# Protein composition of Cryptosporidium parvum oocyst walls after excystation (rows 1–190 of 570)

Cryptosporidium parvum is a zoonotic intestinal parasite that spreads through thick-walled oocysts, and the oocyst wall lets them survive in the environment. Oocysts were excysted with taurocholate and trypsin, which releases the infective sporozoites. The empty walls were then collected on a Percoll gradient, lysed and analysed by fractionated label-free LC-MS/MS. The material still contains the residual body left inside the wall after excystation.

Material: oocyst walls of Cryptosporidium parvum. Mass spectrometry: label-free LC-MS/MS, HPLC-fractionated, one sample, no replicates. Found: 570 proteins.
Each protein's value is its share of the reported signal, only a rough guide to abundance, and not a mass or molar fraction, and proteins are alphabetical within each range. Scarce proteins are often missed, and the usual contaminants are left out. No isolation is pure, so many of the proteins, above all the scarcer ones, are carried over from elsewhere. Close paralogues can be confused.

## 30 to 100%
• 1MB.208 – Oocyst EB module wall protein

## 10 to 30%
• COWP8 – Oocyst wall protein 8

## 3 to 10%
• COWP6 – Oocyst wall protein 6

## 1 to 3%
• cgd3_190 – Latent transforming growth factor beta binding protein like (3F865)
• GP60 – 60 kDa glycoprotein

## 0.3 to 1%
• 56k.11 – Protein disulphide isomerase, probable
• cgd1_3020 – Fructose-bisphosphate aldolase
• cgd1_520 – V-type proton ATPase proteolipid subunit
• cgd1_660 – Predicted secreted protein, signal peptide
• cgd2_790 – CpCCp3, multidomain extracellular protein with a signal peptide and the following architecture: LH2+LCCL+2xSR+LCCL+pentraxin+2xLCCL
• cgd3_1300 – Cgd3_1300 protein
• cgd3_3370 – Uncharacterized protein
• cgd4_1940 – Cgd4_1940 protein
• cgd4_3530 – Uncharacterized protein
• cgd4_740 – Thioredoxin peroxidase-like protein
• cgd5_3160 – Actin
• cgd6_3790 – Glyceraldehyde-3-phosphate dehydrogenase
• cgd6_3990 – Elongation factor 1-alpha
• cgd7_1730 – CpCCp1/Cpa135
• cgd7_2280 – Cgd7_2280 protein
• cgd7_300 – CpCCP2 extracellular protein with a signal peptide, ricin, discoidin, NEC, LCCL, 2 levanase and an apicomplexan-specific cysteine-rich repeat (ApicA repeat)
• cgd7_3120 – Pyruvate decarboxylase
• cgd7_360 – Heat shock protein, Hsp70
• cgd7_400 – Uncharacterized protein
• cgd7_4020 – Cryptopsoridial mucin, large thr stretch, signal peptide sequence
• cgd7_4760 – Ribosomal protein S4, putative
• cgd7_4810 – CpFNPA, extracellular protein with a signal peptide, FN2 domain and an anthrax toxin-N-terminus like domain. starts at second Met with signal peptide following
• cgd8_2790 – Pleckstrin homology (PH domain) containing protein
• cgd8_2930 – Elongation factor 2
• cgd8_400 – Cgd8_400 protein
• COWP2 – Oocyst wall protein 2
• COWP3 – Oocyst wall protein 3
• HSP70 – Heat shock protein 70
• p23 – Cgd4_3620 protein

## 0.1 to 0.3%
• 1MB.267 – Alpha-1,4 glucan phosphorylase
• 1MB.373 – Putative arabinogalactan protein, possible
• 1MB.687 – 40S ribosomal protein S8
• 1MB.834 – Uncharacterized protein
• cgd1_1510 – Predicted secreted protein, signal peptide
• cgd1_3510 – TSP1 domain-containing protein TSP3
• cgd1_3780 – Domain KOG1015, transcription regulator XNP/ATRX, DEAD-box superfamily, signal peptide
• cgd1_640 – Signal peptide, large protein
• cgd1_870 – Peptidyl-prolyl cis-trans isomerase
• cgd2_130 – 60S acidic ribosomal protein LP2
• cgd2_1870 – Cgd2_1870 protein
• cgd2_2700 – Brf1p like coiled coil protein
• cgd2_280 – Ribosomal protein L15
• cgd2_2990 – 60S ribosomal protein L13
• cgd2_3000 – 40S ribosomal protein S16
• cgd2_4260 – 40S ribosomal protein S6
• cgd2_810 – Cgd2_810 protein
• cgd3_1250 – Ribosomal protein L14
• cgd3_1290 – 14-3-3 domain containing protein
• cgd3_3770 – Cgd3_3770 protein
• cgd4_1770 – Altered inheritance of mitochondria protein 24, mitochondrial
• cgd4_2260 – 60S acidic ribosomal protein P0
• cgd4_3160 – 40S ribosomal protein S3a
• cgd4_3550 – Secreted protein with signal peptide and 12 KAZAL repeats and a mucin-like stretch of threonines
• cgd4_4020 – Cgd4_4020 protein
• cgd4_470 – 60S ribosomal protein L18
• cgd4_840 – Putative 60S ribosomal protein L24
• cgd5_1580 – Cgd5_1580 protein
• cgd5_1960 – Cgd5_1960 protein
• cgd5_2800 – Cgd5_2800 protein
• cgd5_3040 – 40S ribosomal protein S7
• cgd5_3170 – Histone H2B
• cgd5_3230 – Superoxide dismutase
• cgd5_440 – Protein with 2 CAP (CARP) domains, possible adenyl cyclase-associated protein
• cgd5_670 – RuvB-like helicase
• cgd5_970 – Cgd5_970 protein
• cgd6_2170 – Cgd6_2170 protein
• cgd6_3190 – Cgd6_3190 protein
• cgd6_4320 – Cgd6_4320 protein
• cgd6_4460 – Large protein with ARM repeats
• cgd6_4620 – 60S ribosomal protein L26
• cgd6_570 – 60S ribosomal protein L23
• cgd7_1340 – Uncharacterized protein
• cgd7_180 – Lipoprotein
• cgd7_2110 – 60S ribosomal proteins L8/L2
• cgd7_2250 – 40S ribosomal protein S3, KH domain
• cgd7_2540 – 60S ribosomal protein L35A
• cgd7_3070 – Uncharacterized protein
• cgd7_320 – 60S ribosomal protein L18a
• cgd7_3670 – Heat shock protein 90 (Hsp90), signal peptide plus ER retention motif
• cgd7_3790 – Unconventional myosin
• cgd7_4280 – Signal peptide, large secreted protein
• cgd7_4450 – Elongation factor EF1-gamma (Glutathione S-transferase family)
• cgd7_850 – Putative patched family protein
• cgd7_910 – Phosphoglycerate kinase
• cgd8_1720 – Acetaldehyde reductase plus alcohol dehydrogenase (AdhE) of possible bacterial origin
• cgd8_1840 – 40S ribosomal subunit protein S9, putative
• cgd8_3430 – Zincin/aminopeptidase N like metalloprotease
• cgd8_4290 – Uncharacterized protein
• cgd8_430 – Cgd8_430 protein
• cgd8_4390 – Uncharacterized protein
• cgd8_440 – Cgd8_440 protein
• cgd8_4790 – Proteolipid subunit of the vacuolar ATpase
• COWP4 – Oocyst wall protein 4
• COWP7 – Oocyst wall protein 7
• TRAP-C1 – Thrombospondin-related adhesive protein

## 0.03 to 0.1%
• 1MB.11 – Putative secreted low complexity protein with a signal peptide
• 1MB.114 – Cytoachrome c oxidase subunit III with 6 transmembrane domains
• 1MB.250 – Uncharacterized protein
• 1MB.268 – Ribosomal protein L21, probable
• 1MB.378 – Uncharacterized protein
• 1MB.41 – CRAL/TRIO cell signalling protein, possible
• 1MB.413 – Small GTP binding protein rab1a, probable
• 1MB.429 – Ribosomal protein L32, probable
• 1MB.716 – Tubulin beta chain
• 1MB.93 – Ribosomal protein S23
• cgd1_2040 – Pyruvate kinase
• cgd1_2270 – 40S ribosomal protein S26
• cgd1_3000 – 60S ribosomal protein L27
• cgd1_3040 – Triosephosphate isomerase
• cgd1_3570 – Myosin regulatory light chain
• cgd2_1940 – RAB6 protein, putative
• cgd2_2120 – High mobility group small protein
• cgd2_3090 – Uncharacterized protein
• cgd2_3330 – APG-1 like HSP70 domain containing protein, signal peptide plus likely ER retention motif
• cgd2_3950 – Putative translation elongation factor 1 beta 1
• cgd2_4120 – Peptidyl-prolyl cis-trans isomerase
• cgd2_4320 – Cgd2_4320 protein
• cgd2_490 – Uncharacterized protein
• cgd2_550 – Mannose-P-dolichol utilization defect 1 protein homolog
• cgd3_1540 – Large protein with signal peptide. cysteine-rich, threonine-rich, possible mucin
• cgd3_1650 – eIF2G GTpase. eukaryotic translation initiation factor 2 gamma subunit (ZnR+GTpase)
• cgd3_2090 – 40S ribosomal protein SA
• cgd3_2170 – Proteasome endopeptidase complex
• cgd3_2440 – Ribosomal protein S18A, rps18ap, HhH domain
• cgd3_2540 – Histone H3
• cgd3_3200 – deoxyribose-phosphate aldolase
• cgd3_3430 – Amine oxidase
• cgd3_3610 – Possible aspartyl aminopeptidase
• cgd3_3790 – 60S ribosomal protein L19
• cgd3_3890 – 60S ribosomal protein L30, pelota RNA binding domain containing protein
• cgd3_460 – Glutathione peroxidase
• cgd3_830 – 60S ribosomal protein L35
• cgd3_860 – ARF1/2 like small GTpase
• cgd4_1230 – 60S ribosomal protein L28
• cgd4_1650 – Putative thioredoxin H-type of putative fungal or plant origin, small protein
• cgd4_2400 – 60S ribosomal protein L31
• cgd4_2600 – UDP-glucose 4-epimerase
• cgd4_3080 – Ribosomal protein S27a, ubiquitin plus zincribbon, UB13p
• cgd4_3270 – Heat shock 105kD heat shock 105kD alpha heat shock 105kD beta heat shock 105kDa protein 1
• cgd4_3300 – Articulin family protein, adjacent paralogous protein
• cgd4_700 – Conserved protein of possible plant or bacterial origin
• cgd5_1640 – MORN repeat protein
• cgd5_1650 – DJ-1/PfpI domain-containing protein
• cgd5_1820 – Proteasome subunit alpha type
• cgd5_2600 – Cgd5_2600 protein
• cgd5_3220 – Proteasome subunit beta7 NTN hydrolase fold
• cgd5_3450 – Nascent polypeptide associated complex alpha chain with an NAC domain
• cgd5_3720 – 40S ribosomal protein S17
• cgd5_3740 – 40S ribosomal protein S12
• cgd5_4110 – Possible EF hand protein
• cgd5_4370 – Peptidase S9 prolyl oligopeptidase catalytic domain-containing protein
• cgd5_940 – Histone H2A
• cgd6_4190 – Cgd6_4190 protein
• cgd6_4570 – Cgd6_4570 protein
• cgd6_4950 – Cgd6_4950 protein
• cgd6_5500 – Uncharacterized protein
• cgd7_130 – Cgd7_130 protein
• cgd7_1460 – 40S ribosomal protein S27
• cgd7_1830 – Secreted UDP-N-acetylglucosamine pyrophosphorylase family protein, signal peptide
• cgd7_1890 – KH domain protein
• cgd7_2420 – 60S ribosomal protein L22
• cgd7_4050 – Ribosomal protein L38
• cgd7_4080 – Protein disulfide isomerase, signal peptide, ER retention motif
• cgd7_4270 – Phosphoglycerate mutase
• cgd7_4460 – 60S ribosomal protein L6
• cgd7_5000 – Cgd7_5000 protein
• cgd7_5060 – Cgd7_5060 protein
• cgd7_5140 – A surface protein with 2 conserved cysteines
• cgd7_950 – Putative Sec61 signal peptide plus 9 transmembrane domain-containing protein
• cgd8_2870 – Cgd8_2870 protein
• cgd8_3450 – 60S ribosomal protein L17
• cgd8_350 – Asparaginyl-tRNA synthetase (NOB+tRNA synthase)
• cgd8_4300 – Uncharacterized protein
• cgd8_4310 – PH domain-containing protein
• cgd8_4350 – 60S ribosomal protein L7
• cgd8_500 – Cgd8_500 protein
• cgd8_5030 – Articulin family protein, Pfs77 protein-related
• cgd8_5230 – Histone H4
• cgd8_5300 – Signal peptide containing protein
• cgd8_650 – 60S ribosomal protein L23A
• cgd8_70 – acid phosphatase
• CP15 – 15 kDa sporozoite surface antigen
• GBP – Cgd1_3530 protein
• LDH1 – Lactate dehydrogenase

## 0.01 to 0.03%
• cgd5_2780 – 40S ribosomal protein S10

Cysteine-rich oocyst wall proteins dominate the top of the list, led by an EB-module wall protein and COWP8, COWP6 and COWP3. Several secreted multidomain proteins such as CpCCp1, CpCCp2, CpCCp3 and CpFNPA are also prominent. Housekeeping proteins such as elongation factor 1-alpha, actin, Hsp70 and glyceraldehyde-3-phosphate dehydrogenase are abundant as well; they probably come from the residual body and sporozoite material carried along with the walls.